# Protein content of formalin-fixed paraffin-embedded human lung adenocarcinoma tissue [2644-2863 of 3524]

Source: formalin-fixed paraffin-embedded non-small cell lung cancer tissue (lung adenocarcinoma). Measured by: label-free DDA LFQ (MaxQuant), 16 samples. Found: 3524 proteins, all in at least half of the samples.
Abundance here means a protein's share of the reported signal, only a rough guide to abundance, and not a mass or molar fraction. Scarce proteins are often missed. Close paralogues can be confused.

Calcium and integrin-binding protein 1 (CIB1): 16 ppm, detected in 14 of 16; Nesprin-2 (SYNE2): 16 ppm, detected in 14 of 16; Ribulose-phosphate 3-epimerase (RPE): 16 ppm, detected in 13 of 16; Geranylgeranyl transferase type-2 subunit alpha (RABGGTA): 16 ppm; DCN1-like protein 1 (DCUN1D1): 16 ppm; Pulmonary surfactant-associated protein D (SFTPD): 16 ppm, detected in 10 of 16; Transmembrane emp24 domain-containing protein 1 (TMED1): 16 ppm, detected in 12 of 16; Lysine-specific histone demethylase 1A (KDM1A): 16 ppm, detected in 13 of 16; Ras-related GTP-binding protein A (RRAGA/RRAGB): 16 ppm, detected in 14 of 16; Dehydrogenase/reductase SDR family member 1 (DHRS1): 16 ppm, detected in 15 of 16; Cytoglobin (CYGB): 16 ppm, detected in 12 of 16; WASH complex subunit 2C (WASHC2C/WASHC2A): 16 ppm, detected in 12 of 16; Collagen alpha-1(VIII) chain (COL8A1): 16 ppm, detected in 14 of 16; Guanine nucleotide-binding protein-like 1 (GNL1): 16 ppm, detected in 14 of 16; Oxysterol-binding protein-related protein 8 (OSBPL8): 16 ppm, detected in 15 of 16; FYVE and coiled-coil domain-containing protein 1 (FYCO1): 16 ppm, detected in 15 of 16; Epidermal growth factor receptor kinase substrate 8 (EPS8): 15 ppm, detected in 11 of 16; U4/U6 small nuclear ribonucleoprotein Prp4 (PRPF4): 15 ppm, detected in 15 of 16; DNA-directed RNA polymerases I and III subunit RPAC1 (POLR1C): 15 ppm, detected in 14 of 16; U1 small nuclear ribonucleoprotein C (SNRPC): 15 ppm, detected in 9 of 16; ER membrane protein complex subunit 2 (EMC2): 15 ppm; Nuclear RNA export factor 1 (NXF1): 15 ppm, detected in 13 of 16; Brefeldin A-inhibited guanine nucleotide-exchange protein 1 (ARFGEF1): 15 ppm, detected in 14 of 16; Serine/threonine-protein phosphatase 6 regulatory subunit 3 (PPP6R3): 15 ppm; Complement C2 (C2): 15 ppm, detected in 15 of 16.
Guanine nucleotide-binding protein subunit beta-4 (GNB4): 15 ppm, detected in 15 of 16; Serine/threonine-protein kinase MARK2 (MARK2): 15 ppm, detected in 11 of 16; Pirin (PIR): 15 ppm, detected in 12 of 16; Acetyl-coenzyme A synthetase 2-like, mitochondrial (ACSS1): 15 ppm; 5'(3')-deoxyribonucleotidase, cytosolic type (NT5C): 15 ppm, detected in 14 of 16; Serine/threonine-protein phosphatase 6 catalytic subunit (PPP6C): 15 ppm, detected in 15 of 16; H/ACA ribonucleoprotein complex subunit 1 (GAR1): 15 ppm, detected in 15 of 16; Synaptosomal-associated protein 29 (SNAP29): 15 ppm, detected in 14 of 16; NHL repeat-containing protein 2 (NHLRC2): 15 ppm; PRKC apoptosis WT1 regulator protein (PAWR): 15 ppm, detected in 14 of 16; Antiviral innate immune response effector IFIT1 (IFIT1): 15 ppm, detected in 14 of 16; Elastin (ELN): 15 ppm, detected in 12 of 16; Nck-associated protein 1-like (NCKAP1L): 15 ppm, detected in 14 of 16; Aldo-keto reductase family 7 member A3 (AKR7A3): 15 ppm, detected in 11 of 16; Mammalian ependymin-related protein 1 (EPDR1): 15 ppm, detected in 15 of 16; TBC1 domain family member 15 (TBC1D15): 15 ppm, detected in 14 of 16; Interferon regulatory factor 3 (IRF3): 15 ppm, detected in 12 of 16; Small ribosomal subunit protein mS34 (MRPS34): 15 ppm, detected in 15 of 16; Transmembrane protein 126A (TMEM126A): 15 ppm, detected in 13 of 16; Interferon-induced protein with tetratricopeptide repeats 3 (IFIT3): 15 ppm; Protein cholesin (CHLSN): 15 ppm, detected in 13 of 16; mRNA turnover protein 4 homolog (MRTO4): 15 ppm, detected in 13 of 16; Ras-related protein Rab-43 (RAB43): 15 ppm, detected in 9 of 16; CTP synthase 2 (CTPS2): 15 ppm, detected in 14 of 16; mRNA cap guanine-N(7) methyltransferase (RNMT): 15 ppm, detected in 12 of 16.
Alpha-ketoglutarate-dependent dioxygenase FTO (FTO): 15 ppm, detected in 13 of 16; CapZ-interacting protein (RCSD1): 15 ppm, detected in 14 of 16; Phosphatidylserine lipase ABHD16A (ABHD16A): 15 ppm; SNARE-associated protein Snapin (SNAPIN): 15 ppm, detected in 13 of 16; Interferon-stimulated gene 20 kDa protein (ISG20): 15 ppm, detected in 14 of 16; Plexin domain-containing protein 2 (PLXDC2): 15 ppm, detected in 15 of 16; 1-phosphatidylinositol 4,5-bisphosphate phosphodiesterase delta-1 (PLCD1): 15 ppm, detected in 15 of 16; Syntaxin-5 (STX5): 15 ppm, detected in 15 of 16; Gamma-synuclein (SNCG): 15 ppm, detected in 13 of 16; Exocyst complex component 3 (EXOC3): 15 ppm, detected in 12 of 16; Dynactin subunit 4 (DCTN4): 15 ppm, detected in 15 of 16; Ribonucleoside-diphosphate reductase large subunit (RRM1): 15 ppm, detected in 14 of 16; Aquaporin-4 (AQP4): 15 ppm, detected in 12 of 16; Lipopolysaccharide-binding protein (LBP): 14 ppm; Serine/threonine-protein phosphatase PP1-gamma catalytic subunit (PPP1CC): 14 ppm, detected in 12 of 16; Superkiller complex protein 2 (SKIC2): 14 ppm, detected in 15 of 16; CD5 antigen-like (CD5L): 14 ppm, detected in 9 of 16; tRNA methyltransferase 10 homolog C (TRMT10C): 14 ppm; Unconventional myosin-Ie (MYO1E): 14 ppm, detected in 14 of 16; Pyrroline-5-carboxylate reductase 3 (PYCR3): 14 ppm, detected in 14 of 16; Arginase-1 (ARG1): 14 ppm, detected in 10 of 16; SAM and SH3 domain-containing protein 3 (SASH3): 14 ppm, detected in 14 of 16; HLA class II histocompatibility antigen, DQ alpha 1 chain (HLA-DQA1): 14 ppm, detected in 11 of 16; CD276 antigen (CD276): 14 ppm, detected in 12 of 16; RNA-binding protein Musashi homolog 2 (MSI2): 14 ppm, detected in 12 of 16.
Nuclear pore glycoprotein p62 (NUP62): 14 ppm, detected in 12 of 16; Ras-related protein Rab-32 (RAB32): 14 ppm, detected in 14 of 16; Lipid droplet-regulating VLDL assembly factor AUP1 (AUP1): 14 ppm, detected in 13 of 16; N-alpha-acetyltransferase 50 (NAA50): 14 ppm, detected in 14 of 16; Selenoprotein H (SELENOH): 14 ppm, detected in 13 of 16; von Willebrand factor A domain-containing protein 8 (VWA8): 14 ppm, detected in 15 of 16; WD repeat-containing protein 82 (WDR82): 14 ppm, detected in 15 of 16; Translation initiation factor eIF2B subunit epsilon (EIF2B5): 14 ppm; cGMP-dependent protein kinase 1 (PRKG1): 14 ppm, detected in 14 of 16; Leucine carboxyl methyltransferase 1 (LCMT1): 14 ppm, detected in 12 of 16; Sterol-4-alpha-carboxylate 3-dehydrogenase, decarboxylating (NSDHL): 14 ppm, detected in 15 of 16; Protein LRATD2 (LRATD2): 14 ppm, detected in 11 of 16; Bystin (BYSL): 14 ppm, detected in 13 of 16; N-sulphoglucosamine sulphohydrolase (SGSH): 14 ppm, detected in 14 of 16; Transcription elongation factor SPT6 (SUPT6H): 14 ppm, detected in 13 of 16; Serine/threonine-protein phosphatase 2A 56 kDa regulatory subunit alpha isoform (PPP2R5A): 14 ppm, detected in 15 of 16; Leupaxin (LPXN): 14 ppm, detected in 13 of 16; E3 ubiquitin-protein ligase RBX1 (RBX1): 14 ppm, detected in 11 of 16; Vacuolar protein sorting-associated protein 26B (VPS26B): 14 ppm, detected in 13 of 16; Haloacid dehalogenase-like hydrolase domain-containing protein 3 (HDHD3): 14 ppm, detected in 14 of 16; NAD kinase 2, mitochondrial (NADK2): 14 ppm, detected in 15 of 16; THO complex subunit 6 (THOC6): 14 ppm, detected in 14 of 16; Sorting nexin-4 (SNX4): 14 ppm; Cytokine receptor-like factor 3 (CRLF3): 14 ppm, detected in 14 of 16; Translocation protein SEC62 (SEC62): 14 ppm, detected in 12 of 16.
Ragulator complex protein LAMTOR2 (LAMTOR2): 14 ppm, detected in 15 of 16; Immunity-related GTPase family Q protein (IRGQ): 14 ppm, detected in 15 of 16; Peptidyl-prolyl cis-trans isomerase FKBP8 (FKBP8): 14 ppm, detected in 12 of 16; Splicing factor 3B subunit 6 (SF3B6): 14 ppm, detected in 11 of 16; Mannose-P-dolichol utilization defect 1 protein (MPDU1): 14 ppm, detected in 15 of 16; FAD synthase (FLAD1): 14 ppm, detected in 14 of 16; Core-binding factor subunit beta (CBFB): 14 ppm, detected in 15 of 16; Cohesin subunit SA-2 (STAG2): 14 ppm, detected in 13 of 16; ADP-ribosyl cyclase/cyclic ADP-ribose hydrolase 1 (CD38): 14 ppm, detected in 13 of 16; Ras-related protein R-Ras2 (RRAS2): 14 ppm, detected in 15 of 16; Large ribosomal subunit protein mL43 (MRPL43): 14 ppm, detected in 13 of 16; Serine/threonine-protein phosphatase 6 regulatory subunit 1 (PPP6R1): 14 ppm, detected in 13 of 16; Regulator of G-protein signaling 10 (RGS10): 14 ppm, detected in 13 of 16; Alpha-galactosidase A (GLA): 14 ppm, detected in 13 of 16; Protein OS-9 (OS9): 14 ppm, detected in 11 of 16; E3 ubiquitin-protein ligase TRIM21 (TRIM21): 14 ppm; Progranulin (GRN): 14 ppm, detected in 11 of 16; Dolichyl-phosphate beta-glucosyltransferase (ALG5): 14 ppm, detected in 13 of 16; Mitochondrial glutamate carrier 1 (SLC25A22): 14 ppm, detected in 12 of 16; UBX domain-containing protein 7 (UBXN7): 14 ppm, detected in 15 of 16; 17S U2 SnRNP complex component HTATSF1 (HTATSF1): 14 ppm, detected in 14 of 16; Cytochrome P450 1B1 (CYP1B1): 14 ppm, detected in 11 of 16; G-rich sequence factor 1 (GRSF1): 14 ppm, detected in 12 of 16; Spondin-1 (SPON1): 14 ppm, detected in 12 of 16; Succinate dehydrogenase cytochrome b560 subunit, mitochondrial (SDHC): 13 ppm, detected in 14 of 16.
GRIP1-associated protein 1 (GRIPAP1): 13 ppm, detected in 13 of 16; Macrophage scavenger receptor types I and II (MSR1): 13 ppm, detected in 14 of 16; Probable aminopeptidase NPEPL1 (NPEPL1): 13 ppm, detected in 14 of 16; Serpin B3 (SERPINB3): 13 ppm, detected in 14 of 16; UBX domain-containing protein 4 (UBXN4): 13 ppm, detected in 15 of 16; Forkhead box protein K1 (FOXK1): 13 ppm, detected in 12 of 16; (3R)-3-hydroxyacyl-CoA dehydrogenase (HSD17B8): 13 ppm, detected in 15 of 16; LLGL scribble cell polarity complex component 2 (LLGL2): 13 ppm, detected in 14 of 16; Small ribosomal subunit protein mS39 (PTCD3): 13 ppm, detected in 15 of 16; Microtubule-associated protein RP/EB family member 2 (MAPRE2): 13 ppm, detected in 15 of 16; Tubulin-specific chaperone D (TBCD): 13 ppm, detected in 14 of 16; Rho-related GTP-binding protein RhoC (RHOC): 13 ppm, detected in 8 of 16; RRP12-like protein (RRP12): 13 ppm, detected in 13 of 16; D-beta-hydroxybutyrate dehydrogenase, mitochondrial (BDH1): 13 ppm, detected in 13 of 16; Small ribosomal subunit protein mS27 (MRPS27): 13 ppm, detected in 15 of 16; Neudesin (NENF): 13 ppm, detected in 14 of 16; Endoplasmic reticulum metallopeptidase 1 (ERMP1): 13 ppm, detected in 14 of 16; Cancer-related nucleoside-triphosphatase (NTPCR): 13 ppm, detected in 15 of 16; Dystroglycan 1 (DAG1): 13 ppm; Vesicle transport through interaction with t-SNAREs homolog 1B (VTI1B): 13 ppm, detected in 14 of 16; Cleavage stimulation factor subunit 3 (CSTF3): 13 ppm, detected in 13 of 16; Occludin (OCLN): 13 ppm, detected in 10 of 16; Rho-associated protein kinase 1 (ROCK1): 13 ppm, detected in 15 of 16; Transformer-2 protein homolog alpha (TRA2A): 13 ppm, detected in 14 of 16; Chromobox protein homolog 1 (CBX1): 13 ppm, detected in 13 of 16.
Kinesin-like protein KIF2A (KIF2A): 13 ppm, detected in 11 of 16; D-glutamate cyclase, mitochondrial (DGLUCY): 13 ppm, detected in 11 of 16; Endoplasmic reticulum aminopeptidase 2 (ERAP2): 13 ppm, detected in 8 of 16; Carboxypeptidase N subunit 2 (CPN2): 13 ppm, detected in 13 of 16; COMM domain-containing protein 1 (COMMD1): 13 ppm, detected in 11 of 16; CD109 antigen (CD109): 13 ppm, detected in 13 of 16; Large ribosomal subunit protein mL46 (MRPL46): 13 ppm, detected in 13 of 16; Glycerol-3-phosphate phosphatase (PGP): 13 ppm, detected in 15 of 16; Importin subunit alpha-7 (KPNA6): 13 ppm, detected in 14 of 16; Mitochondrial carrier homolog 1 (MTCH1): 13 ppm, detected in 15 of 16; c-Myc-binding protein (MYCBP): 13 ppm, detected in 13 of 16; Mth938 domain-containing protein (AAMDC): 13 ppm, detected in 10 of 16; Mitogen-activated protein kinase 13 (MAPK13): 13 ppm, detected in 13 of 16; CUGBP Elav-like family member 1 (CELF1): 13 ppm, detected in 13 of 16; WW domain-binding protein 11 (WBP11): 13 ppm, detected in 14 of 16; Mitochondrial Rho GTPase 2 (RHOT2): 13 ppm; Polymerase delta-interacting protein 3 (POLDIP3): 13 ppm, detected in 15 of 16; Charged multivesicular body protein 6 (CHMP6): 13 ppm, detected in 11 of 16; Protein disulfide isomerase CRELD2 (CRELD2): 13 ppm, detected in 12 of 16; DnaJ homolog subfamily C member 5 (DNAJC5): 13 ppm, detected in 11 of 16; Peroxisomal membrane protein PEX14 (PEX14): 13 ppm, detected in 15 of 16; Actin-related protein 10 (ACTR10): 13 ppm, detected in 14 of 16; Matrix-remodeling-associated protein 5 (MXRA5): 13 ppm, detected in 11 of 16; Selenocysteine-specific elongation factor (EEFSEC): 13 ppm, detected in 13 of 16; Echinoderm microtubule-associated protein-like 3 (EML3): 13 ppm, detected in 13 of 16.
Large ribosomal subunit protein bL19m (MRPL19): 13 ppm, detected in 15 of 16; Large ribosomal subunit protein mL49 (MRPL49): 13 ppm, detected in 15 of 16; Golgi SNAP receptor complex member 1 (GOSR1): 13 ppm; Neurolysin, mitochondrial (NLN): 13 ppm, detected in 13 of 16; FAST kinase domain-containing protein 4 (TBRG4): 13 ppm, detected in 11 of 16; Lys-63-specific deubiquitinase BRCC36 (BRCC3): 13 ppm, detected in 12 of 16; Polypeptide N-acetylgalactosaminyltransferase 3 (GALNT3): 13 ppm, detected in 11 of 16; Tubulin-specific chaperone E (TBCE): 13 ppm, detected in 11 of 16; [F-actin]-monooxygenase MICAL1 (MICAL1): 13 ppm, detected in 14 of 16; MAP kinase-activated protein kinase 2 (MAPKAPK2): 13 ppm, detected in 13 of 16; Erlin-1 (ERLIN1): 13 ppm, detected in 14 of 16; N-acetylgalactosaminyltransferase 7 (GALNT7): 13 ppm, detected in 12 of 16; Insulin-like growth factor-binding protein 7 (IGFBP7): 13 ppm, detected in 15 of 16; Splicing factor 45 (RBM17): 13 ppm, detected in 13 of 16; Bcl-2-like protein 13 (BCL2L13): 13 ppm, detected in 14 of 16; Protein XRP2 (RP2): 13 ppm; Opioid growth factor receptor (OGFR): 13 ppm, detected in 14 of 16; Band 4.1-like protein 1 (EPB41L1): 13 ppm, detected in 14 of 16; NADH dehydrogenase [ubiquinone] 1 beta subcomplex subunit 8, mitochondrial (NDUFB8): 13 ppm, detected in 14 of 16; Formin-binding protein 1 (FNBP1): 13 ppm, detected in 14 of 16; Cdc42-interacting protein 4 (TRIP10): 13 ppm, detected in 12 of 16; Serpin B8 (SERPINB8): 13 ppm, detected in 15 of 16; Peptidyl-prolyl cis-trans isomerase-like 3 (PPIL3): 13 ppm, detected in 12 of 16; DnaJ homolog subfamily A member 3, mitochondrial (DNAJA3): 13 ppm, detected in 14 of 16; Nuclear pore complex protein Nup85 (NUP85): 13 ppm, detected in 12 of 16.
Symplekin (SYMPK): 13 ppm, detected in 14 of 16; Chitinase-3-like protein 1 (CHI3L1): 13 ppm, detected in 13 of 16; Tyrosine-protein phosphatase non-receptor type substrate 1 (SIRPA/SIRPB1): 13 ppm, detected in 12 of 16; CCHC-type zinc finger nucleic acid binding protein (CNBP): 13 ppm, detected in 11 of 16; Protein THEM6 (THEM6): 13 ppm, detected in 14 of 16; Tyrosine--tRNA ligase, mitochondrial (YARS2): 12 ppm, detected in 15 of 16; Spectrin beta chain, non-erythrocytic 2 (SPTBN2): 12 ppm, detected in 10 of 16; Microfibrillar-associated protein 5 (MFAP5): 12 ppm, detected in 9 of 16; Disks large homolog 1 (DLG1): 12 ppm, detected in 15 of 16; HEAT repeat-containing protein 1 (HEATR1): 12 ppm, detected in 14 of 16; LanC-like protein 2 (LANCL2): 12 ppm, detected in 13 of 16; Prolyl 3-hydroxylase 3 (P3H3): 12 ppm, detected in 8 of 16; GPI-anchor transamidase component PIGS (PIGS): 12 ppm, detected in 12 of 16; Atlastin-2 (ATL2): 12 ppm, detected in 13 of 16; Exosome complex component MTR3 (EXOSC6): 12 ppm, detected in 12 of 16; Huntingtin-interacting protein K (HYPK): 12 ppm, detected in 13 of 16; Protein phosphatase 1B (PPM1B): 12 ppm, detected in 15 of 16; Prostaglandin-H2 D-isomerase (PTGDS): 12 ppm, detected in 10 of 16; Ubiquilin-2 (UBQLN2): 12 ppm, detected in 12 of 16; Lipid scramblase CLPTM1L (CLPTM1L): 12 ppm, detected in 15 of 16.